== Human KM155C25 myoblasts after 24 h in differentiation medium compared with proliferating myoblasts [1-321 of 1287] ==

KM155C25 is an immortalized human skeletal muscle satellite-cell line. Proliferating myoblasts were grown in serum-rich medium with growth factors, insulin and dexamethasone. They were compared with cells 24 h after confluent cultures were switched to serum-free, insulin-containing medium, which triggers differentiation into myotubes.

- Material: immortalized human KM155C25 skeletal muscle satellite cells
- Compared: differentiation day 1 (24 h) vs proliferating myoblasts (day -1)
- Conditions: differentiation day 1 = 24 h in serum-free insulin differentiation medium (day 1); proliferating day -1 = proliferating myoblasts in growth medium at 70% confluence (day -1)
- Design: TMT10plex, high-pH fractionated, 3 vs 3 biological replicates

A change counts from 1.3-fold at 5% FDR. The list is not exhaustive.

Of 6672 proteins tested, 582 were higher and 705 lower in “differentiation day 1” than in “proliferating day -1”.

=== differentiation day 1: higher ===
GPM6B (Neuronal membrane glycoprotein M6-b): 6.9x, 3/3 agree; SOX4 (Transcription factor SOX-4): 5.7x, 3/3 agree; MYMX (Protein myomixer): 5x, 3/3 agree; SLC5A3 (Sodium/myo-inositol cotransporter): 4.8x, 3/3 agree; CDKN1C (Cyclin-dependent kinase inhibitor 1C): 4.5x, 3/3 agree; SLC6A6 (Sodium- and chloride-dependent taurine transporter): 4.3x, 3/3 agree; ANKRD10 (Ankyrin repeat domain-containing protein 10): 4x, 3/3 agree; PSAP (Prosaposin): 4x, 3/3 agree; CAMK2A (Calcium/calmodulin-dependent protein kinase type II subunit alpha): 3.8x, 3/3 agree; GAS1 (Growth arrest-specific protein 1): 3.4x, 3/3 agree; GPNMB (Transmembrane glycoprotein NMB): 3.3x, 3/3 agree; COL14A1 (Collagen alpha-1(XIV) chain): 3.1x, 2/2 agree; SLC12A7 (Solute carrier family 12 member 7): 2.9x, 3/3 agree; TPD52 (Tumor protein D52): 2.8x, 3/3 agree; SLC38A2 (Sodium-coupled neutral amino acid symporter 2): 2.6x, 3/3 agree.
APOE (Apolipoprotein E): 2.6x, 3/3 agree; DCLK1 (Serine/threonine-protein kinase DCLK1): 2.5x, 3/3 agree; PBXIP1 (Pre-B-cell leukemia transcription factor-interacting protein 1): 2.4x, 3/3 agree; TNNC1 (Troponin C, slow skeletal and cardiac muscles): 2.3x, 3/3 agree; TMEM38A (Trimeric intracellular cation channel type A): 2.3x, 3/3 agree; GRN (Progranulin): 2.2x, 3/3 agree; PDCD4 (Programmed cell death protein 4): 2.2x, 3/3 agree; NDRG2 (Protein NDRG2): 2.2x, 3/3 agree; CADM3 (Cell adhesion molecule 3): 2.2x, 3/3 agree; NFIX (Nuclear factor 1 X-type): 2.2x, 3/3 agree; PPL (Periplakin): 2.2x, 3/3 agree; PPM1H (Protein phosphatase 1H): 2.2x, 3/3 agree; UAP1L1 (UDP-N-acetylhexosamine pyrophosphorylase-like protein 1): 2.2x, 3/3 agree; LGMN (Legumain): 2.1x, 3/3 agree; ZNF556 (Zinc finger protein 556): 2.1x, 3/3 agree.
OLFML2A (Olfactomedin-like protein 2A): 2.1x, 3/3 agree; MLLT3 (Protein AF-9): 2.1x, 3/3 agree; CTSA (Lysosomal protective protein): 2.1x, 3/3 agree; ARVCF (Splicing regulator ARVCF): 2.1x, 3/3 agree; TMEM86A (Lysoplasmalogenase TMEM86A): 2x, 3/3 agree; AKR1C1 (Aldo-keto reductase family 1 member C1): 2x, 3/3 agree; CGNL1 (Cingulin-like protein 1): 2x, 3/3 agree; TTN (Titin): 2x, 3/3 agree; SYNPO2L (Synaptopodin 2-like protein): 2x, 3/3 agree; CEP68 (Centrosomal protein of 68 kDa): 2x, 3/3 agree; VSIR (V-type immunoglobulin domain-containing suppressor of T-cell activation): 2x, 3/3 agree; TPPP3 (Tubulin polymerization-promoting protein family member 3): 2x, 3/3 agree; PDZRN3 (E3 ubiquitin-protein ligase PDZRN3): 2x, 3/3 agree; CDKN1B (Cyclin-dependent kinase inhibitor 1B): 2x, 3/3 agree; REPIN1 (DNA-binding protein REPIN1): 2x, 3/3 agree.
OTUD3 (OTU domain-containing protein 3): 2x, 3/3 agree; CAVIN4 (Caveolae-associated protein 4): 1.9x, 3/3 agree; TNFAIP2 (Tumor necrosis factor alpha-induced protein 2): 1.9x, 3/3 agree; TMCC3 (Transmembrane and coiled-coil domain protein 3): 1.9x, 3/3 agree; MTSS1 (Protein MTSS 1): 1.9x, 3/3 agree; BCL6 (B-cell lymphoma 6 protein): 1.9x, 3/3 agree; ADCY9 (Adenylate cyclase type 9): 1.9x, 3/3 agree; GBP2 (Guanylate-binding protein 2): 1.9x, 3/3 agree; USP54 (Ubiquitin carboxyl-terminal hydrolase 54): 1.9x, 3/3 agree; DPP4 (Dipeptidyl peptidase 4): 1.9x, 3/3 agree; ZHX2 (Zinc fingers and homeoboxes protein 2): 1.9x, 3/3 agree; LAD1 (Ladinin-1): 1.9x, 3/3 agree; LAMA4 (Laminin subunit alpha-4): 1.9x, 3/3 agree; NEU1 (Sialidase-1): 1.9x, 3/3 agree; SNTB1 (Beta-1-syntrophin): 1.9x, 3/3 agree.
RRAD (GTP-binding protein RAD): 1.9x, 3/3 agree; PGAM2 (Phosphoglycerate mutase 2): 1.8x, 3/3 agree; NPC2 (NPC intracellular cholesterol transporter 2): 1.8x, 3/3 agree; SOX8 (Transcription factor SOX-8): 1.8x, 3/3 agree; IRF2BPL (Probable E3 ubiquitin-protein ligase IRF2BPL): 1.8x, 3/3 agree; PHLDA3 (Pleckstrin homology-like domain family A member 3): 1.8x, 3/3 agree; FABP3 (Fatty acid-binding protein, heart): 1.8x, 3/3 agree; FAM107B (Protein FAM107B): 1.8x, 3/3 agree; PITX2 (Pituitary homeobox 2): 1.8x, 3/3 agree; TMT1A (Thiol S-methyltransferase TMT1A): 1.8x, 3/3 agree; CORO6 (Coronin-6): 1.8x, 3/3 agree; ASAH1 (Acid ceramidase): 1.8x, 3/3 agree; IFI16 (Gamma-interferon-inducible protein 16): 1.8x, 3/3 agree; KLHL41 (Kelch-like protein 41): 1.7x, 3/3 agree; SMYD1 (Histone-lysine N-methyltransferase SMYD1): 1.7x, 3/3 agree.
SOD2 (Superoxide dismutase [Mn], mitochondrial): 1.7x, 3/3 agree; NACA (Nascent polypeptide-associated complex subunit alpha, muscle-specific form): 1.7x, 3/3 agree; RASSF4 (Ras association domain-containing protein 4): 1.7x, 3/3 agree; SNRK (SNF-related serine/threonine-protein kinase): 1.7x, 3/3 agree; SHD (SH2 domain-containing adapter protein D): 1.7x, 3/3 agree; DAPK1 (Death-associated protein kinase 1): 1.7x, 3/3 agree; SNX21 (Sorting nexin-21): 1.7x, 3/3 agree; TPP1 (Tripeptidyl-peptidase 1): 1.7x, 3/3 agree; HMGN5 (High mobility group nucleosome-binding domain-containing protein 5): 1.7x, 3/3 agree; ASTN2 (Astrotactin-2): 1.7x, 3/3 agree; MECP2 (Methyl-CpG-binding protein 2): 1.7x, 3/3 agree; PCDHB14 (Protocadherin beta-14): 1.7x, 3/3 agree; SCD5 (Stearoyl-CoA desaturase 5): 1.7x, 3/3 agree; EYA4 (Protein phosphatase EYA4): 1.7x, 3/3 agree; CDKN2C (Cyclin-dependent kinase 4 inhibitor C): 1.7x, 3/3 agree.
ACVR1 (Activin receptor type-1): 1.7x, 3/3 agree; AHRR (Aryl hydrocarbon receptor repressor): 1.7x, 3/3 agree; PTPRS (Receptor-type tyrosine-protein phosphatase S): 1.7x, 3/3 agree; AKAP8L (A-kinase anchor protein 8-like): 1.7x, 3/3 agree; CYP27A1 (Sterol 26-hydroxylase, mitochondrial): 1.7x, 3/3 agree; SYNPO (Synaptopodin): 1.7x, 3/3 agree; STAC3 (SH3 and cysteine-rich domain-containing protein 3): 1.7x, 3/3 agree; CTSD (Cathepsin D): 1.7x, 3/3 agree; HTRA1 (Serine protease HTRA1): 1.7x, 3/3 agree; FLVCR2 (Choline/ethanolamine transporter FLVCR2): 1.7x, 3/3 agree; MRPS6 (Small ribosomal subunit protein bS6m): 1.7x, 3/3 agree; SLC29A1 (Equilibrative nucleoside transporter 1): 1.7x, 3/3 agree; C11orf54 (Ester hydrolase C11orf54): 1.7x, 3/3 agree; FGFR4 (Fibroblast growth factor receptor 4): 1.7x, 3/3 agree; AGPAT5 (1-acyl-sn-glycerol-3-phosphate acyltransferase epsilon): 1.7x, 3/3 agree.
LMOD3 (Leiomodin-3): 1.7x, 3/3 agree; NUDT16L1 (Tudor-interacting repair regulator protein): 1.6x, 3/3 agree; PNPLA2 (Patatin-like phospholipase domain-containing protein 2): 1.6x, 3/3 agree; CLK1 (Dual specificity protein kinase CLK1): 1.6x, 3/3 agree; MPP7 (MAGUK p55 subfamily member 7): 1.6x, 3/3 agree; FAM117B (Protein FAM117B): 1.6x, 3/3 agree; SRPK3 (SRSF protein kinase 3): 1.6x, 3/3 agree; ZNF618 (Zinc finger protein 618): 1.6x, 3/3 agree; CNP (2',3'-cyclic-nucleotide 3'-phosphodiesterase): 1.6x, 3/3 agree; MT-ND2 (NADH-ubiquinone oxidoreductase chain 2): 1.6x, 3/3 agree; TNNT2 (Troponin T, cardiac muscle): 1.6x, 3/3 agree; HSPA2 (Heat shock-related 70 kDa protein 2): 1.6x, 3/3 agree; PLPP1 (Phospholipid phosphatase 1): 1.6x, 3/3 agree; ZBTB18 (Zinc finger and BTB domain-containing protein 18): 1.6x, 3/3 agree; PCMTD1 (Protein-L-isoaspartate O-methyltransferase domain-containing protein 1): 1.6x, 3/3 agree.
RDH5 (Retinol dehydrogenase 5): 1.6x, 3/3 agree; H2AC12 (Histone H2A type 1-H): 1.6x, 3/3 agree; H1-0 (Histone H1.0): 1.6x, 3/3 agree; NFIC (Nuclear factor 1 C-type): 1.6x, 3/3 agree; GLA (Alpha-galactosidase A): 1.6x, 3/3 agree; ALDH1B1 (Aldehyde dehydrogenase X, mitochondrial): 1.6x, 3/3 agree; ZBTB20 (Zinc finger and BTB domain-containing protein 20): 1.6x, 3/3 agree; TSPAN6 (Tetraspanin-6): 1.6x, 3/3 agree; PTGER2 (Prostaglandin E2 receptor EP2 subtype): 1.6x, 3/3 agree; MAP1A (Microtubule-associated protein 1A): 1.6x, 3/3 agree; PC (Pyruvate carboxylase, mitochondrial): 1.6x, 3/3 agree; GNS (N-acetylglucosamine-6-sulfatase): 1.6x, 3/3 agree; CPM (Carboxypeptidase M): 1.6x, 3/3 agree; BCAM (Basal cell adhesion molecule): 1.6x, 3/3 agree; SGSH (N-sulphoglucosamine sulphohydrolase): 1.6x, 3/3 agree.
SERAC1 (Protein SERAC1): 1.6x, 3/3 agree; SREBF1 (Sterol regulatory element-binding protein 1): 1.6x, 3/3 agree; AMPD3 (AMP deaminase 3): 1.6x, 3/3 agree; FAM13C (Protein FAM13C): 1.6x, 2/2 agree; ENDOG (Endonuclease G, mitochondrial): 1.6x, 3/3 agree; ARHGAP6 (Rho GTPase-activating protein 6): 1.6x, 3/3 agree; SH3BGR (SH3 domain-binding glutamic acid-rich protein): 1.6x, 3/3 agree; PTBP2 (Polypyrimidine tract-binding protein 2): 1.6x, 3/3 agree; PTGFRN (Prostaglandin F2 receptor negative regulator): 1.6x, 3/3 agree; SLC6A8 (Sodium- and chloride-dependent creatine transporter 1): 1.6x, 3/3 agree; CYB5R1 (NADH-cytochrome b5 reductase 1): 1.6x, 3/3 agree; NFIB (Nuclear factor 1 B-type): 1.6x, 2/2 agree; PPFIA4 (Liprin-alpha-4): 1.6x, 3/3 agree; TNNC2 (Troponin C, skeletal muscle): 1.6x, 3/3 agree; TNNI1 (Troponin I, slow skeletal muscle): 1.6x, 3/3 agree.
GALNS (N-acetylgalactosamine-6-sulfatase): 1.6x, 3/3 agree; GNPDA1 (Glucosamine-6-phosphate deaminase 1): 1.6x, 3/3 agree; DAAM1 (Disheveled-associated activator of morphogenesis 1): 1.6x, 3/3 agree; ARL15 (ADP-ribosylation factor-like protein 15): 1.6x, 3/3 agree; SIX4 (Homeobox protein SIX4): 1.6x, 3/3 agree; SORBS1 (Sorbin and SH3 domain-containing protein 1): 1.6x, 3/3 agree; ITGA7 (Integrin alpha-7): 1.6x, 3/3 agree; GMPR (GMP reductase 1): 1.6x, 3/3 agree; CHMP1B (Charged multivesicular body protein 1b): 1.6x, 3/3 agree; MIDEAS (Mitotic deacetylase-associated SANT domain protein): 1.6x, 3/3 agree.

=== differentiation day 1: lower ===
PCLAF (PCNA-associated factor): 5.1x, 3/3 agree; CCN2 (CCN family member 2): 5x, 3/3 agree; SEMA7A (Semaphorin-7A): 4.9x, 3/3 agree; RRM2 (Ribonucleoside-diphosphate reductase subunit M2): 4.5x, 3/3 agree; UBE2C (Ubiquitin-conjugating enzyme E2 C): 4.2x, 3/3 agree; UBE2T (Ubiquitin-conjugating enzyme E2 T): 3.9x, 3/3 agree; CDC20 (Cell division cycle protein 20 homolog): 3.9x, 3/3 agree; SERPINE1 (Plasminogen activator inhibitor 1): 3.7x, 3/3 agree; CCND1 (G1/S-specific cyclin-D1): 3.6x, 3/3 agree; CCN1 (CCN family member 1): 3.4x, 3/3 agree; PTX3 (Pentraxin-related protein PTX3): 3.3x, 3/3 agree; TPX2 (Targeting protein for Xklp2): 3.2x, 3/3 agree; MIS18A (Protein Mis18-alpha): 3.2x, 2/2 agree; PLAT (Tissue-type plasminogen activator): 3.1x, 3/3 agree; SPDL1 (Protein Spindly): 3.1x, 3/3 agree; ZWINT (Outer kinetochore KNL1 complex subunit ZWINT): 3.1x, 3/3 agree; CHSY1 (Chondroitin sulfate synthase 1): 3x, 3/3 agree; TYMS (Thymidylate synthase): 3x, 3/3 agree.
UHRF1 (E3 ubiquitin-protein ligase UHRF1): 2.9x, 3/3 agree; SMTN (Smoothelin): 2.9x, 3/3 agree; TK1 (Thymidine kinase, cytosolic): 2.9x, 3/3 agree; SGO2 (Shugoshin 2): 2.8x, 3/3 agree; BIRC5 (Baculoviral IAP repeat-containing protein 5): 2.7x, 3/3 agree; PLK1 (Serine/threonine-protein kinase PLK1): 2.7x, 3/3 agree; NPTX2 (Neuronal pentraxin-2): 2.7x, 3/3 agree; TNFRSF12A (Tumor necrosis factor receptor superfamily member 12A): 2.7x, 3/3 agree; CCBE1 (Collagen and calcium-binding EGF domain-containing protein 1): 2.7x, 3/3 agree; PBK (Lymphokine-activated killer T-cell-originated protein kinase): 2.6x, 3/3 agree; PLAU (Urokinase-type plasminogen activator): 2.6x, 3/3 agree; TIMELESS (Protein timeless homolog): 2.6x, 2/2 agree; MT1E (Metallothionein-1E): 2.6x, 3/3 agree; MEA1 (Male-enhanced antigen 1): 2.5x, 3/3 agree; SPAG5 (Sperm-associated antigen 5): 2.5x, 3/3 agree; FOSL1 (Fos-related antigen 1): 2.5x, 3/3 agree; ANLN (Anillin): 2.5x, 3/3 agree; CENPE (Centromere-associated protein E): 2.5x, 2/2 agree.
ECT2 (Protein ECT2): 2.5x, 2/2 agree; KNSTRN (Small kinetochore-associated protein): 2.5x, 3/3 agree; DLGAP5 (Disks large-associated protein 5): 2.4x, 3/3 agree; INCENP (Inner centromere protein): 2.4x, 3/3 agree; CENPF (Centromere protein F): 2.4x, 3/3 agree; DHFR (Dihydrofolate reductase): 2.4x, 3/3 agree; AURKB (Aurora kinase B): 2.4x, 3/3 agree; KIF11 (Kinesin-like protein KIF11): 2.3x, 3/3 agree; CKAP2L (Cytoskeleton-associated protein 2-like): 2.3x, 3/3 agree; STK17B (Serine/threonine-protein kinase 17B): 2.3x, 3/3 agree; KNL1 (Outer kinetochore KNL1 complex subunit KNL1): 2.3x, 3/3 agree; SHCBP1 (SHC SH2 domain-binding protein 1): 2.3x, 3/3 agree; CDCA2 (Cell division cycle-associated protein 2): 2.2x, 2/2 agree; KPNA2 (Importin subunit alpha-1): 2.2x, 3/3 agree; SDC4 (Syndecan-4): 2.2x, 3/3 agree; MAN1A1 (Mannosyl-oligosaccharide 1,2-alpha-mannosidase IA): 2.2x, 3/3 agree; IGFBP7 (Insulin-like growth factor-binding protein 7): 2.2x, 3/3 agree; B4GALT1 (Beta-1,4-galactosyltransferase 1): 2.2x, 3/3 agree.
DNMT1 (DNA (cytosine-5)-methyltransferase 1): 2.2x, 3/3 agree; MKI67 (Proliferation marker protein Ki-67): 2.2x, 3/3 agree; NAV3 (Neuron navigator 3): 2.2x, 3/3 agree; HELLS (Lymphoid-specific helicase): 2.2x, 2/2 agree; KIF20A (Kinesin-like protein KIF20A): 2.2x, 3/3 agree; RAB3B (Ras-related protein Rab-3B): 2.2x, 3/3 agree; COL6A3 (Collagen alpha-3(VI) chain): 2.2x, 3/3 agree; SYAP1 (Synapse-associated protein 1): 2.1x, 3/3 agree; HMMR (Hyaluronan mediated motility receptor): 2.1x, 3/3 agree; ARHGAP11A (Rho GTPase-activating protein 11A): 2.1x, 2/2 agree; CKS1B (Cyclin-dependent kinases regulatory subunit 1): 2.1x, 3/3 agree; LTBP2 (Latent-transforming growth factor beta-binding protein 2): 2.1x, 3/3 agree; TOP2A (DNA topoisomerase 2-alpha): 2.1x, 3/3 agree; LRRC17 (Leucine-rich repeat-containing protein 17): 2.1x, 3/3 agree; SKA1 (SKA complex subunit 1): 2x, 3/3 agree; TACC3 (Transforming acidic coiled-coil-containing protein 3): 2x, 3/3 agree; POLA2 (DNA polymerase alpha subunit B): 2x, 3/3 agree; COL2A1 (Collagen alpha-1(II) chain): 2x, 3/3 agree.
SLC20A1 (Sodium-dependent phosphate transporter 1): 2x, 3/3 agree; ZFP36L1 (mRNA decay activator protein ZFP36L1): 2x, 3/3 agree; ERRFI1 (ERBB receptor feedback inhibitor 1): 2x, 3/3 agree; PPP2R1B (Serine/threonine-protein phosphatase 2A 65 kDa regulatory subunit A beta isoform): 2x, 3/3 agree; KIF2C (Kinesin-like protein KIF2C): 2x, 3/3 agree; GOLIM4 (Golgi integral membrane protein 4): 2x, 3/3 agree; NSD2 (Histone-lysine N-methyltransferase NSD2): 2x, 3/3 agree; NUSAP1 (Nucleolar and spindle-associated protein 1): 2x, 3/3 agree; UGCG (Ceramide glucosyltransferase): 2x, 3/3 agree; PRC1 (Protein regulator of cytokinesis 1): 2x, 3/3 agree; SLBP (Histone RNA hairpin-binding protein): 2x, 3/3 agree; RPL22L1 (Ribosomal protein eL22-like): 1.9x, 3/3 agree; FANCI (Fanconi anemia group I protein): 1.9x, 3/3 agree; MELK (Maternal embryonic leucine zipper kinase): 1.9x, 3/3 agree; SELENOS (Selenoprotein S): 1.9x, 3/3 agree; MLLT11 (Protein AF1q): 1.9x, 2/2 agree; HJURP (Holliday junction recognition protein): 1.9x, 2/2 agree; WDHD1 (WD repeat and HMG-box DNA-binding protein 1): 1.9x, 3/3 agree.
UAP1 (UDP-N-acetylhexosamine pyrophosphorylase): 1.9x, 3/3 agree; C1GALT1C1 (C1GALT1-specific chaperone 1): 1.9x, 3/3 agree; GREM1 (Gremlin-1): 1.9x, 3/3 agree; C1GALT1 (Glycoprotein-N-acetylgalactosamine 3-beta-galactosyltransferase 1): 1.9x, 3/3 agree; RB1 (Retinoblastoma-associated protein): 1.9x, 3/3 agree; KIF4A (Chromosome-associated kinesin KIF4A): 1.9x, 3/3 agree; CASP8AP2 (CASP8-associated protein 2): 1.9x, 3/3 agree; WWTR1 (WW domain-containing transcription regulator protein 1): 1.9x, 3/3 agree; MIS18BP1 (Mis18-binding protein 1): 1.9x, 3/3 agree; ZDHHC13 (Palmitoyltransferase ZDHHC13): 1.9x, 3/3 agree; STC2 (Stanniocalcin-2): 1.9x, 3/3 agree; JUN (Transcription factor Jun): 1.9x, 3/3 agree; TEX30 (Testis-expressed protein 30): 1.9x, 3/3 agree; PLPP3 (Phospholipid phosphatase 3): 1.9x, 3/3 agree; FAM3C (Protein FAM3C): 1.9x, 3/3 agree; HAUS8 (HAUS augmin-like complex subunit 8): 1.9x, 3/3 agree; FLT4 (Vascular endothelial growth factor receptor 3): 1.9x, 3/3 agree; CDCA8 (Borealin): 1.9x, 2/2 agree.
GTSE1 (G2 and S phase-expressed protein 1): 1.9x, 2/2 agree; KIAA0586 (Protein TALPID3): 1.9x, 3/3 agree; LOXL1 (Lysyl oxidase homolog 1): 1.9x, 2/2 agree; WNT5A (Protein Wnt-5a): 1.9x, 3/3 agree; CKAP2 (Cytoskeleton-associated protein 2): 1.9x, 3/3 agree; ZFP36L2 (mRNA decay activator protein ZFP36L2): 1.9x, 3/3 agree; ABI3BP (Target of Nesh-SH3): 1.9x, 3/3 agree; CYP51A1 (Lanosterol 14-alpha demethylase): 1.9x, 3/3 agree; CETN3 (Centrin-3): 1.8x, 3/3 agree; DNAJB4 (DnaJ homolog subfamily B member 4): 1.8x, 3/3 agree; OAT (Ornithine aminotransferase, mitochondrial): 1.8x, 3/3 agree; MASTL (Serine/threonine-protein kinase greatwall): 1.8x, 3/3 agree; RIF1 (Telomere-associated protein RIF1): 1.8x, 3/3 agree; BNIP3 (BCL2/adenovirus E1B 19 kDa protein-interacting protein 3): 1.8x, 3/3 agree; LRRFIP1 (Leucine-rich repeat flightless-interacting protein 1): 1.8x, 3/3 agree; DIAPH3 (Protein diaphanous homolog 3): 1.8x, 3/3 agree; LIG1 (DNA ligase 1): 1.8x, 3/3 agree; RHEB (GTP-binding protein Rheb): 1.8x, 3/3 agree.
MGAT1 (Alpha-1,3-mannosyl-glycoprotein 2-beta-N-acetylglucosaminyltransferase): 1.8x, 3/3 agree; RAB18 (Ras-related protein Rab-18): 1.8x, 3/3 agree; CCND3 (G1/S-specific cyclin-D3): 1.8x, 3/3 agree; DCBLD2 (Discoidin, CUB and LCCL domain-containing protein 2): 1.8x, 3/3 agree; CEP55 (Centrosomal protein of 55 kDa): 1.8x, 3/3 agree; IRS2 (Insulin receptor substrate 2): 1.8x, 3/3 agree; GPATCH4 (G patch domain-containing protein 4): 1.8x, 3/3 agree; LAMB1 (Laminin subunit beta-1): 1.8x, 3/3 agree; SKA3 (Spindle and kinetochore-associated protein 3): 1.8x, 3/3 agree; PRIM1 (DNA primase small subunit): 1.8x, 3/3 agree; TMBIM6 (Bax inhibitor 1): 1.8x, 3/3 agree; GOLPH3 (Golgi phosphoprotein 3): 1.8x, 3/3 agree; SLC1A5 (Neutral amino acid transporter B(0)): 1.8x, 3/3 agree; TGFBR2 (TGF-beta receptor type-2): 1.8x, 3/3 agree; DNAJC15 (DnaJ homolog subfamily C member 15): 1.8x, 3/3 agree; TAGLN (Transgelin): 1.8x, 3/3 agree; OBI1 (ORC ubiquitin ligase 1): 1.8x, 3/3 agree; ANTXR2 (Anthrax toxin receptor 2): 1.8x, 3/3 agree.
SPTLC2 (Serine palmitoyltransferase 2): 1.8x, 3/3 agree; RNF181 (E3 ubiquitin-protein ligase RNF181): 1.8x, 3/3 agree; CAPRIN1 (Caprin-1): 1.8x, 3/3 agree; CDCA3 (Cell division cycle-associated protein 3): 1.8x, 3/3 agree; JUNB (Transcription factor JunB): 1.8x, 3/3 agree; KIFC1 (Kinesin-like protein KIFC1): 1.8x, 3/3 agree; TTK (Dual specificity protein kinase TTK): 1.8x, 3/3 agree; FN1 (Fibronectin): 1.8x, 3/3 agree; AFAP1 (Actin filament-associated protein 1): 1.7x, 3/3 agree; SKP2 (S-phase kinase-associated protein 2): 1.7x, 3/3 agree; MT2A (Metallothionein-2): 1.7x, 3/3 agree; MAGED2 (Melanoma-associated antigen D2): 1.7x, 3/3 agree; RACGAP1 (Rac GTPase-activating protein 1): 1.7x, 3/3 agree; TXNDC9 (Thioredoxin domain-containing protein 9): 1.7x, 3/3 agree; CANT1 (Soluble calcium-activated nucleotidase 1): 1.7x, 3/3 agree; DHPS (Deoxyhypusine synthase): 1.7x, 3/3 agree; TGFB2 (Transforming growth factor beta-2 proprotein): 1.7x, 3/3 agree.

Replication and mitosis proteins fall, including PCLAF, RRM2, UBE2C, CDC20, PLK1, TYMS and cyclin D1. The CDK inhibitor p57 (CDKN1C), GAS1 and the fusion protein myomixer rise, consistent with cell-cycle exit and the onset of fusion. The falls in CCN1, CCN2 and SERPINE1 are typical of serum withdrawal, so part of the change reflects the medium switch.